**Protein abundance in wild-type mouse T cells under normoxia [1-265 of 7426]**

Wild-type mouse T cells kept at normal oxygen serve as the reference condition in a study of how hypoxia remodels the endoplasmic reticulum in T cells. The study links tumour hypoxia to ER stress and to induction of CKAP4, an ER sheet-shaping protein, through the IRE1α and PERK stress sensors.

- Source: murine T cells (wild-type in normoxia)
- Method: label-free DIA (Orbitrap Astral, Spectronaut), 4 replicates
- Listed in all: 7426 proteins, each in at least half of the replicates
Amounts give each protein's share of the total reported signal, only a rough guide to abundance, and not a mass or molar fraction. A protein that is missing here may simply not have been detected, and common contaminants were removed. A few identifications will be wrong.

{"Gene": "H2bc7", "Name": "Histone H2B type 1-F/J/L", "Share (%)": 4}
{"Gene": "Actb", "Name": "Actin, cytoplasmic 1", "Share (%)": 1.8}
{"Gene": "H1-3", "Name": "Histone H1.3", "Share (%)": 1.5}
{"Gene": "Gapdh", "Name": "Glyceraldehyde-3-phosphate dehydrogenase", "Share (%)": 1.2}
{"Gene": "H2ac4/H2ac6/H2ac7/…", "Name": "Histone H2A type 1-B", "Share (%)": 1.2}
{"Gene": "H4c1", "Name": "Histone H4", "Share (%)": 1.1}
{"Gene": "H3c1", "Name": "Histone H3.1", "Share (%)": 1}
{"Gene": "Eno1", "Name": "Alpha-enolase", "Share (%)": 1}
{"Gene": "Tmsb10", "Name": "Thymosin beta-10", "Share (%)": 0.87}
{"Gene": "Ldha", "Name": "L-lactate dehydrogenase A chain", "Share (%)": 0.81}
{"Gene": "Ppia", "Name": "Peptidyl-prolyl cis-trans isomerase A", "Share (%)": 0.71}
{"Gene": "H1-5", "Name": "Histone H1.5", "Share (%)": 0.67}
{"Gene": "Hsp90ab1", "Name": "Heat shock protein HSP 90-beta", "Share (%)": 0.67}
{"Gene": "Pkm", "Name": "Pyruvate kinase PKM", "Share (%)": 0.64}
{"Gene": "Vim", "Name": "Vimentin", "Share (%)": 0.6}
{"Gene": "Aldoa", "Name": "Fructose-bisphosphate aldolase A", "Share (%)": 0.51}
{"Gene": "Gzmb", "Name": "Granzyme B(G,H)", "Share (%)": 0.51}
{"Gene": "H1-4", "Name": "Histone H1.4", "Share (%)": 0.47}
{"Gene": "Cfl1", "Name": "Cofilin-1", "Share (%)": 0.46}
{"Gene": "Tuba1b", "Name": "Tubulin alpha-1B chain", "Share (%)": 0.4}
{"Gene": "Eef1a1", "Name": "Elongation factor 1-alpha 1", "Share (%)": 0.4}
{"Gene": "Pgk1", "Name": "Phosphoglycerate kinase 1", "Share (%)": 0.4}
{"Gene": "Lgals1", "Name": "Galectin-1", "Share (%)": 0.39}
{"Gene": "Ptma", "Name": "Prothymosin alpha", "Share (%)": 0.39}
{"Gene": "Hspa8", "Name": "Heat shock cognate 71 kDa protein", "Share (%)": 0.36}
{"Gene": "Tpi1", "Name": "Triosephosphate isomerase", "Share (%)": 0.35}
{"Gene": "Tubb4b", "Name": "Tubulin beta-4B chain", "Share (%)": 0.35}
{"Gene": "Lcp1", "Name": "Plastin-2", "Share (%)": 0.34}
{"Gene": "Ncl", "Name": "Nucleolin", "Share (%)": 0.33}
{"Gene": "Rps27a", "Name": "Ubiquitin-ribosomal protein eS31 fusion protein", "Share (%)": 0.31}
{"Gene": "H1-1", "Name": "Histone H1.1", "Share (%)": 0.31}
{"Gene": "H1-2", "Name": "Histone H1.2", "Share (%)": 0.3}
{"Gene": "Rps8", "Name": "Small ribosomal subunit protein eS8", "Share (%)": 0.28}
{"Gene": "Eif5a", "Name": "Eukaryotic translation initiation factor 5A-1", "Share (%)": 0.27}
{"Gene": "Ran", "Name": "GTP-binding nuclear protein Ran", "Share (%)": 0.27}
{"Gene": "Rplp2", "Name": "Large ribosomal subunit protein P2", "Share (%)": 0.27}
{"Gene": "Coro1a", "Name": "Coronin-1A", "Share (%)": 0.26}
{"Gene": "Nme2", "Name": "Nucleoside diphosphate kinase B", "Share (%)": 0.25}
{"Gene": "Hmgb2", "Name": "High mobility group protein B2", "Share (%)": 0.24}
{"Gene": "Tubb5", "Name": "Tubulin beta-5 chain", "Share (%)": 0.24}
{"Gene": "Hsp90aa1", "Name": "Heat shock protein HSP 90-alpha", "Share (%)": 0.24}
{"Gene": "Npm1", "Name": "Nucleophosmin", "Share (%)": 0.24}
{"Gene": "Calm1/Calm2/Calm3", "Name": "Calmodulin-1", "Share (%)": 0.24}
{"Gene": "Txn", "Name": "Thioredoxin", "Share (%)": 0.23}
{"Gene": "Eef2", "Name": "Elongation factor 2", "Share (%)": 0.23}
{"Gene": "Ywhaz", "Name": "14-3-3 protein zeta/delta", "Share (%)": 0.23}
{"Gene": "Hnrnpa2b1", "Name": "Heterogeneous nuclear ribonucleoproteins A2/B1", "Share (%)": 0.23}
{"Gene": "Ywhag", "Name": "14-3-3 protein gamma", "Share (%)": 0.22}
{"Gene": "Rpsa", "Name": "Small ribosomal subunit protein uS2", "Share (%)": 0.21}
{"Gene": "Rps25", "Name": "Small ribosomal subunit protein eS25", "Share (%)": 0.2}
{"Gene": "Rpl14", "Name": "Large ribosomal subunit protein eL14", "Share (%)": 0.2}
{"Gene": "Pfn1", "Name": "Profilin-1", "Share (%)": 0.2}
{"Gene": "Rpl4", "Name": "Large ribosomal subunit protein uL4", "Share (%)": 0.2}
{"Gene": "Rps19", "Name": "Small ribosomal subunit protein eS19", "Share (%)": 0.2}
{"Gene": "Tagln2", "Name": "Transgelin-2", "Share (%)": 0.2}
{"Gene": "Hmgb1", "Name": "High mobility group protein B1", "Share (%)": 0.2}
{"Gene": "Mif", "Name": "Macrophage migration inhibitory factor", "Share (%)": 0.19}
{"Gene": "Rpl18", "Name": "Large ribosomal subunit protein eL18", "Share (%)": 0.19}
{"Gene": "Rpl6", "Name": "Large ribosomal subunit protein eL6", "Share (%)": 0.19}
{"Gene": "Rps6", "Name": "Small ribosomal subunit protein eS6", "Share (%)": 0.19}
{"Gene": "Tpm3", "Name": "Tropomyosin alpha-3 chain", "Share (%)": 0.19}
{"Gene": "Rps18", "Name": "Small ribosomal subunit protein uS13", "Share (%)": 0.19}
{"Gene": "Rpl23a", "Name": "Large ribosomal subunit protein uL23", "Share (%)": 0.19}
{"Gene": "Rps3", "Name": "Small ribosomal subunit protein uS3", "Share (%)": 0.18}
{"Gene": "Rpl13", "Name": "Large ribosomal subunit protein eL13", "Share (%)": 0.17}
{"Gene": "Hnrnpu", "Name": "Heterogeneous nuclear ribonucleoprotein U", "Share (%)": 0.17}
{"Gene": "Rps9", "Name": "Small ribosomal subunit protein uS4", "Share (%)": 0.17}
{"Gene": "Rpl27", "Name": "Large ribosomal subunit protein eL27", "Share (%)": 0.17}
{"Gene": "Rpl26", "Name": "Large ribosomal subunit protein uL24", "Share (%)": 0.17}
{"Gene": "Pdia3", "Name": "Protein disulfide-isomerase A3", "Share (%)": 0.17}
{"Gene": "Hnrnpa1", "Name": "Heterogeneous nuclear ribonucleoprotein A1", "Share (%)": 0.17}
{"Gene": "Pcna", "Name": "Proliferating cell nuclear antigen", "Share (%)": 0.17}
{"Gene": "Hspa5", "Name": "Endoplasmic reticulum chaperone BiP", "Share (%)": 0.17}
{"Gene": "Rplp0", "Name": "Large ribosomal subunit protein uL10", "Share (%)": 0.17}
{"Gene": "Srsf3", "Name": "Serine/arginine-rich splicing factor 3", "Share (%)": 0.16}
{"Gene": "Pgam1", "Name": "Phosphoglycerate mutase 1", "Share (%)": 0.16}
{"Gene": "Rpl7a", "Name": "Large ribosomal subunit protein eL8", "Share (%)": 0.16}
{"Gene": "Rps13", "Name": "Small ribosomal subunit protein uS15", "Share (%)": 0.16}
{"Gene": "Hsp90b1", "Name": "Endoplasmin", "Share (%)": 0.16}
{"Gene": "Rps2", "Name": "Small ribosomal subunit protein uS5", "Share (%)": 0.16}
{"Gene": "Rps4x", "Name": "Small ribosomal subunit protein eS4", "Share (%)": 0.16}
{"Gene": "Rpl10a", "Name": "Large ribosomal subunit protein uL1", "Share (%)": 0.16}
{"Gene": "Slc25a5", "Name": "ADP/ATP translocase 2", "Share (%)": 0.16}
{"Gene": "Rps20", "Name": "Small ribosomal subunit protein uS10", "Share (%)": 0.15}
{"Gene": "Rps16", "Name": "Small ribosomal subunit protein uS9", "Share (%)": 0.15}
{"Gene": "Rpl3", "Name": "Large ribosomal subunit protein uL3", "Share (%)": 0.15}
{"Gene": "Eif4a1", "Name": "Eukaryotic initiation factor 4A-I", "Share (%)": 0.15}
{"Gene": "Prdx1", "Name": "Peroxiredoxin-1", "Share (%)": 0.15}
{"Gene": "Anxa6", "Name": "Annexin A6", "Share (%)": 0.15}
{"Gene": "Rps3a", "Name": "Small ribosomal subunit protein eS1", "Share (%)": 0.15}
{"Gene": "Rps5", "Name": "Small ribosomal subunit protein uS7", "Share (%)": 0.15}
{"Gene": "Arhgdia", "Name": "Rho GDP-dissociation inhibitor 1", "Share (%)": 0.15}
{"Gene": "Hnrnpk", "Name": "Heterogeneous nuclear ribonucleoprotein K", "Share (%)": 0.15}
{"Gene": "Gpi", "Name": "Glucose-6-phosphate isomerase", "Share (%)": 0.15}
{"Gene": "Rpl5", "Name": "Large ribosomal subunit protein uL18", "Share (%)": 0.15}
{"Gene": "Rpl8", "Name": "Large ribosomal subunit protein uL2", "Share (%)": 0.15}
{"Gene": "Hnrnpa3", "Name": "Heterogeneous nuclear ribonucleoprotein A3", "Share (%)": 0.15}
{"Gene": "Tkt", "Name": "Transketolase", "Share (%)": 0.14}
{"Gene": "Rps11", "Name": "Small ribosomal subunit protein uS17", "Share (%)": 0.14}
{"Gene": "Calr", "Name": "Calreticulin", "Share (%)": 0.14}
{"Gene": "Rpl34", "Name": "Large ribosomal subunit protein eL34", "Share (%)": 0.14}
{"Gene": "Rpl17", "Name": "Large ribosomal subunit protein uL22", "Share (%)": 0.14}
{"Gene": "Rack1", "Name": "Small ribosomal subunit protein RACK1", "Share (%)": 0.14}
{"Gene": "Atp5f1a", "Name": "ATP synthase F(1) complex subunit alpha, mitochondrial", "Share (%)": 0.14}
{"Gene": "Rpl11", "Name": "Large ribosomal subunit protein uL5", "Share (%)": 0.14}
{"Gene": "Rps12", "Name": "Small ribosomal subunit protein eS12", "Share (%)": 0.13}
{"Gene": "Rpl24", "Name": "Large ribosomal subunit protein eL24", "Share (%)": 0.13}
{"Gene": "Hnrnpab", "Name": "Heterogeneous nuclear ribonucleoprotein A/B", "Share (%)": 0.13}
{"Gene": "Eef1g", "Name": "Elongation factor 1-gamma", "Share (%)": 0.13}
{"Gene": "Sod1", "Name": "Superoxide dismutase [Cu-Zn]", "Share (%)": 0.13}
{"Gene": "Ywhae", "Name": "14-3-3 protein epsilon", "Share (%)": 0.13}
{"Gene": "Set", "Name": "Protein SET", "Share (%)": 0.13}
{"Gene": "Rpl18a", "Name": "Large ribosomal subunit protein eL20", "Share (%)": 0.13}
{"Gene": "Rpl30", "Name": "Large ribosomal subunit protein eL30", "Share (%)": 0.13}
{"Gene": "Rpl36a", "Name": "Large ribosomal subunit protein eL42", "Share (%)": 0.13}
{"Gene": "Rps7", "Name": "Small ribosomal subunit protein eS7", "Share (%)": 0.13}
{"Gene": "Rps14", "Name": "Small ribosomal subunit protein uS11", "Share (%)": 0.13}
{"Gene": "Rpl7", "Name": "Large ribosomal subunit protein uL30", "Share (%)": 0.13}
{"Gene": "Mdh2", "Name": "Malate dehydrogenase, mitochondrial", "Share (%)": 0.13}
{"Gene": "Rpl10", "Name": "Large ribosomal subunit protein uL16", "Share (%)": 0.12}
{"Gene": "Pcbp1", "Name": "Poly(rC)-binding protein 1", "Share (%)": 0.12}
{"Gene": "Tubb2a", "Name": "Tubulin beta-2A chain", "Share (%)": 0.12}
{"Gene": "Myh9", "Name": "Myosin-9", "Share (%)": 0.12}
{"Gene": "Rpl31", "Name": "Large ribosomal subunit protein eL31", "Share (%)": 0.12}
{"Gene": "Thy1", "Name": "Thy-1 membrane glycoprotein", "Share (%)": 0.12}
{"Gene": "Pabpc1", "Name": "Polyadenylate-binding protein 1", "Share (%)": 0.12}
{"Gene": "Atp5f1b", "Name": "ATP synthase F(1) complex catalytic subunit beta, mitochondrial", "Share (%)": 0.12}
{"Gene": "Rpl12", "Name": "Large ribosomal subunit protein uL11", "Share (%)": 0.12}
{"Gene": "Phgdh", "Name": "D-3-phosphoglycerate dehydrogenase", "Share (%)": 0.12}
{"Gene": "Stmn1", "Name": "Stathmin", "Share (%)": 0.12}
{"Gene": "Rpl15", "Name": "Large ribosomal subunit protein eL15", "Share (%)": 0.12}
{"Gene": "Macroh2a1", "Name": "Core histone macro-H2A.1", "Share (%)": 0.12}
{"Gene": "Hnrnpc", "Name": "Heterogeneous nuclear ribonucleoproteins C1/C2", "Share (%)": 0.12}
{"Gene": "Rps15a", "Name": "Small ribosomal subunit protein uS8", "Share (%)": 0.12}
{"Gene": "Rpl13a", "Name": "Large ribosomal subunit protein uL13", "Share (%)": 0.12}
{"Gene": "Rpl27a", "Name": "Large ribosomal subunit protein uL15", "Share (%)": 0.12}
{"Gene": "Psme1", "Name": "Proteasome activator complex subunit 1", "Share (%)": 0.12}
{"Gene": "Clic1", "Name": "Chloride intracellular channel protein 1", "Share (%)": 0.11}
{"Gene": "Rps23", "Name": "Small ribosomal subunit protein uS12", "Share (%)": 0.11}
{"Gene": "Anxa2", "Name": "Annexin A2", "Share (%)": 0.11}
{"Gene": "Anp32a", "Name": "Acidic leucine-rich nuclear phosphoprotein 32 family member A", "Share (%)": 0.11}
{"Gene": "Rpl23", "Name": "Large ribosomal subunit protein uL14", "Share (%)": 0.11}
{"Gene": "Hnrnpd", "Name": "Heterogeneous nuclear ribonucleoprotein D0", "Share (%)": 0.11}
{"Gene": "Rdx", "Name": "Radixin", "Share (%)": 0.11}
{"Gene": "Hnrnpf", "Name": "Heterogeneous nuclear ribonucleoprotein F", "Share (%)": 0.11}
{"Gene": "Pcbp2", "Name": "Poly(rC)-binding protein 2", "Share (%)": 0.11}
{"Gene": "Rpl38", "Name": "Large ribosomal subunit protein eL38", "Share (%)": 0.11}
{"Gene": "Eef1d", "Name": "Elongation factor 1-delta", "Share (%)": 0.11}
{"Gene": "Ddx39b", "Name": "Spliceosome RNA helicase Ddx39b", "Share (%)": 0.11}
{"Gene": "Rps26", "Name": "Small ribosomal subunit protein eS26", "Share (%)": 0.11}
{"Gene": "Anp32b", "Name": "Acidic leucine-rich nuclear phosphoprotein 32 family member B", "Share (%)": 0.11}
{"Gene": "Ybx1", "Name": "Y-box-binding protein 1", "Share (%)": 0.11}
{"Gene": "Serbp1", "Name": "SERPINE1 mRNA-binding protein 1", "Share (%)": 0.1}
{"Gene": "Hspe1", "Name": "10 kDa heat shock protein, mitochondrial", "Share (%)": 0.1}
{"Gene": "Psma1", "Name": "Proteasome subunit alpha type-1", "Share (%)": 0.1}
{"Gene": "Tpt1", "Name": "Translationally-controlled tumor protein", "Share (%)": 0.1}
{"Gene": "Pa2g4", "Name": "Proliferation-associated protein 2G4", "Share (%)": 0.1}
{"Gene": "Hnrnpl", "Name": "Heterogeneous nuclear ribonucleoprotein L", "Share (%)": 0.1}
{"Gene": "Rpl28", "Name": "Large ribosomal subunit protein eL28", "Share (%)": 0.1}
{"Gene": "Rpl35", "Name": "Large ribosomal subunit protein uL29", "Share (%)": 0.1}
{"Gene": "Ranbp1", "Name": "Ran-specific GTPase-activating protein", "Share (%)": 0.1}
{"Gene": "Srsf7", "Name": "Serine/arginine-rich splicing factor 7", "Share (%)": 0.099}
{"Gene": "Rpl21", "Name": "Large ribosomal subunit protein eL21", "Share (%)": 0.099}
{"Gene": "Fus", "Name": "RNA-binding protein FUS", "Share (%)": 0.099}
{"Gene": "Rpl19", "Name": "Large ribosomal subunit protein eL19", "Share (%)": 0.098}
{"Gene": "Arhgdib", "Name": "Rho GDP-dissociation inhibitor 2", "Share (%)": 0.098}
{"Gene": "Rpl9", "Name": "Large ribosomal subunit protein uL6", "Share (%)": 0.097}
{"Gene": "Actbl2", "Name": "Beta-actin-like protein 2", "Share (%)": 0.097}
{"Gene": "Gzma", "Name": "Granzyme A", "Share (%)": 0.097}
{"Gene": "Arpc4", "Name": "Actin-related protein 2/3 complex subunit 4", "Share (%)": 0.097}
{"Gene": "Phb1", "Name": "Prohibitin 1", "Share (%)": 0.097}
{"Gene": "Hspd1", "Name": "60 kDa heat shock protein, mitochondrial", "Share (%)": 0.094}
{"Gene": "Ptbp1", "Name": "Polypyrimidine tract-binding protein 1", "Share (%)": 0.093}
{"Gene": "Ddx17", "Name": "Probable ATP-dependent RNA helicase DDX17", "Share (%)": 0.091}
{"Gene": "Mdh1", "Name": "Malate dehydrogenase, cytoplasmic", "Share (%)": 0.091}
{"Gene": "Ddx5", "Name": "Probable ATP-dependent RNA helicase DDX5", "Share (%)": 0.089}
{"Gene": "Eef1b", "Name": "Elongation factor 1-beta", "Share (%)": 0.089}
{"Gene": "Sh3bgrl3", "Name": "SH3 domain-binding glutamic acid-rich-like protein 3", "Share (%)": 0.089}
{"Gene": "Cbx3", "Name": "Chromobox protein homolog 3", "Share (%)": 0.088}
{"Gene": "H2az1/H2az2", "Name": "Histone H2A.Z", "Share (%)": 0.088}
{"Gene": "Msn", "Name": "Moesin", "Share (%)": 0.087}
{"Gene": "Crip1", "Name": "Cysteine-rich protein 1", "Share (%)": 0.087}
{"Gene": "Naca", "Name": "Nascent polypeptide-associated complex subunit alpha, muscle-specific form", "Share (%)": 0.087}
{"Gene": "Rpl35a", "Name": "Large ribosomal subunit protein eL33", "Share (%)": 0.087}
{"Gene": "Rpl29", "Name": "Large ribosomal subunit protein eL29", "Share (%)": 0.086}
{"Gene": "Stip1", "Name": "Stress-induced-phosphoprotein 1", "Share (%)": 0.086}
{"Gene": "Vcp", "Name": "Transitional endoplasmic reticulum ATPase", "Share (%)": 0.086}
{"Gene": "Cap1", "Name": "Adenylyl cyclase-associated protein 1", "Share (%)": 0.085}
{"Gene": "Tpm4", "Name": "Tropomyosin alpha-4 chain", "Share (%)": 0.085}
{"Gene": "Nap1l1", "Name": "Nucleosome assembly protein 1-like 1", "Share (%)": 0.085}
{"Gene": "Myl6", "Name": "Myosin light polypeptide 6", "Share (%)": 0.084}
{"Gene": "Cct4", "Name": "T-complex protein 1 subunit delta", "Share (%)": 0.084}
{"Gene": "Rps27", "Name": "Small ribosomal subunit protein eS27", "Share (%)": 0.084}
{"Gene": "Rbbp4", "Name": "Histone-binding protein RBBP4", "Share (%)": 0.084}
{"Gene": "Kiaa1671", "Name": "Uncharacterized protein KIAA1671", "Share (%)": 0.083}
{"Gene": "Hmgb3", "Name": "High mobility group protein B3", "Share (%)": 0.083}
{"Gene": "Rpl32", "Name": "Large ribosomal subunit protein eL32", "Share (%)": 0.082}
{"Gene": "Tcp1", "Name": "T-complex protein 1 subunit alpha", "Share (%)": 0.082}
{"Gene": "Ppib", "Name": "Peptidyl-prolyl cis-trans isomerase B", "Share (%)": 0.082}
{"Gene": "Cct2", "Name": "T-complex protein 1 subunit beta", "Share (%)": 0.081}
{"Gene": "Rps21", "Name": "Small ribosomal subunit protein eS21", "Share (%)": 0.081}
{"Gene": "Fasn", "Name": "Fatty acid synthase", "Share (%)": 0.081}
{"Gene": "Uba1", "Name": "Ubiquitin-like modifier-activating enzyme 1", "Share (%)": 0.08}
{"Gene": "Lmnb1", "Name": "Lamin-B1", "Share (%)": 0.08}
{"Gene": "Arpc1b", "Name": "Actin-related protein 2/3 complex subunit 1B", "Share (%)": 0.08}
{"Gene": "Hnrnph1", "Name": "Heterogeneous nuclear ribonucleoprotein H", "Share (%)": 0.079}
{"Gene": "Rps10", "Name": "Small ribosomal subunit protein eS10", "Share (%)": 0.078}
{"Gene": "P4hb", "Name": "Protein disulfide-isomerase", "Share (%)": 0.078}
{"Gene": "Sub1", "Name": "Activated RNA polymerase II transcriptional coactivator p15", "Share (%)": 0.078}
{"Gene": "Rpl36", "Name": "Large ribosomal subunit protein eL36", "Share (%)": 0.078}
{"Gene": "Rac1", "Name": "Ras-related C3 botulinum toxin substrate 1", "Share (%)": 0.077}
{"Gene": "Wdr1", "Name": "WD repeat-containing protein 1", "Share (%)": 0.076}
{"Gene": "Cycs", "Name": "Cytochrome c, somatic", "Share (%)": 0.076}
{"Gene": "Cotl1", "Name": "Coactosin-like protein", "Share (%)": 0.076}
{"Gene": "Fau", "Name": "Ubiquitin-like FUBI-ribosomal protein eS30 fusion protein", "Share (%)": 0.076}
{"Gene": "Top2a", "Name": "DNA topoisomerase 2-alpha", "Share (%)": 0.076}
{"Gene": "Alyref2", "Name": "Aly/REF export factor 2", "Share (%)": 0.076}
{"Gene": "Dars1", "Name": "Aspartate--tRNA ligase, cytoplasmic", "Share (%)": 0.076}
{"Gene": "Dut", "Name": "Deoxyuridine 5'-triphosphate nucleotidohydrolase", "Share (%)": 0.075}
{"Gene": "Cct3", "Name": "T-complex protein 1 subunit gamma", "Share (%)": 0.075}
{"Gene": "Capza1", "Name": "F-actin-capping protein subunit alpha-1", "Share (%)": 0.075}
{"Gene": "Capzb", "Name": "F-actin-capping protein subunit beta", "Share (%)": 0.075}
{"Gene": "Eif2s3x", "Name": "Eukaryotic translation initiation factor 2 subunit 3, X-linked", "Share (%)": 0.074}
{"Gene": "Tagln3", "Name": "Transgelin-3", "Share (%)": 0.074}
{"Gene": "Actr3", "Name": "Actin-related protein 3", "Share (%)": 0.074}
{"Gene": "Cct7", "Name": "T-complex protein 1 subunit eta", "Share (%)": 0.074}
{"Gene": "Kpnb1", "Name": "Importin subunit beta-1", "Share (%)": 0.074}
{"Gene": "Nono", "Name": "Non-POU domain-containing octamer-binding protein", "Share (%)": 0.073}
{"Gene": "Cct6a", "Name": "T-complex protein 1 subunit zeta", "Share (%)": 0.073}
{"Gene": "Myh10", "Name": "Myosin-10", "Share (%)": 0.073}
{"Gene": "Psma7", "Name": "Proteasome subunit alpha type-7", "Share (%)": 0.072}
{"Gene": "Hnrnpm", "Name": "Heterogeneous nuclear ribonucleoprotein M", "Share (%)": 0.072}
{"Gene": "Canx", "Name": "Calnexin", "Share (%)": 0.072}
{"Gene": "Srsf1", "Name": "Serine/arginine-rich splicing factor 1", "Share (%)": 0.072}
{"Gene": "Pfkp", "Name": "ATP-dependent 6-phosphofructokinase, platelet type", "Share (%)": 0.071}
{"Gene": "Nme1", "Name": "Nucleoside diphosphate kinase A", "Share (%)": 0.071}
{"Gene": "Hprt1", "Name": "Hypoxanthine-guanine phosphoribosyltransferase", "Share (%)": 0.071}
{"Gene": "Gdi2", "Name": "Rab GDP dissociation inhibitor beta", "Share (%)": 0.071}
{"Gene": "Cct8", "Name": "T-complex protein 1 subunit theta", "Share (%)": 0.07}
{"Gene": "Syncrip", "Name": "Heterogeneous nuclear ribonucleoprotein Q", "Share (%)": 0.07}
{"Gene": "St13", "Name": "Hsc70-interacting protein", "Share (%)": 0.07}
{"Gene": "Fbl", "Name": "rRNA 2'-O-methyltransferase fibrillarin", "Share (%)": 0.07}
{"Gene": "Eif4h", "Name": "Eukaryotic translation initiation factor 4H", "Share (%)": 0.069}
{"Gene": "Rpl37a", "Name": "Large ribosomal subunit protein eL43", "Share (%)": 0.068}
{"Gene": "Tardbp", "Name": "TAR DNA-binding protein 43", "Share (%)": 0.068}
{"Gene": "Pebp1", "Name": "Phosphatidylethanolamine-binding protein 1", "Share (%)": 0.068}
{"Gene": "Ptges3", "Name": "Prostaglandin E synthase 3", "Share (%)": 0.067}
{"Gene": "Impdh2", "Name": "Inosine-5'-monophosphate dehydrogenase 2", "Share (%)": 0.067}
{"Gene": "Rbmxl1", "Name": "RNA binding motif protein, X-linked-like-1", "Share (%)": 0.067}
{"Gene": "Snu13", "Name": "NHP2-like protein 1", "Share (%)": 0.067}
{"Gene": "Erh", "Name": "Enhancer of rudimentary homolog", "Share (%)": 0.067}
{"Gene": "Hnrnpa0", "Name": "Heterogeneous nuclear ribonucleoprotein A0", "Share (%)": 0.067}
{"Gene": "Cs", "Name": "Citrate synthase, mitochondrial", "Share (%)": 0.067}
{"Gene": "Rps17", "Name": "Small ribosomal subunit protein eS17", "Share (%)": 0.066}
{"Gene": "H2-K1", "Name": "H-2 class I histocompatibility antigen, K-B alpha chain", "Share (%)": 0.066}
{"Gene": "Ero1a", "Name": "ERO1-like protein alpha", "Share (%)": 0.066}
{"Gene": "Lmnb2", "Name": "Lamin-B2", "Share (%)": 0.065}
{"Gene": "Park7", "Name": "Parkinson disease protein 7 homolog", "Share (%)": 0.065}
{"Gene": "Pdia6", "Name": "Protein disulfide-isomerase A6", "Share (%)": 0.065}
{"Gene": "Atic", "Name": "Bifunctional purine biosynthesis protein ATIC", "Share (%)": 0.064}
{"Gene": "U2af2", "Name": "Splicing factor U2AF 65 kDa subunit", "Share (%)": 0.064}
{"Gene": "Ahcy", "Name": "Adenosylhomocysteinase", "Share (%)": 0.064}
{"Gene": "Rplp1", "Name": "Large ribosomal subunit protein P1", "Share (%)": 0.064}
{"Gene": "Mybbp1a", "Name": "Myb-binding protein 1A", "Share (%)": 0.064}
{"Gene": "Psat1", "Name": "Phosphoserine aminotransferase", "Share (%)": 0.063}

Histones, cytoplasmic actin, glycolytic enzymes such as GAPDH, enolase, LDHA and pyruvate kinase, and the leukocyte cytoskeletal proteins plastin-2 and coronin-1A rank near the top, as expected for proliferating lymphocytes. Granzyme B is among the most abundant proteins, which points to activated cytotoxic T cells.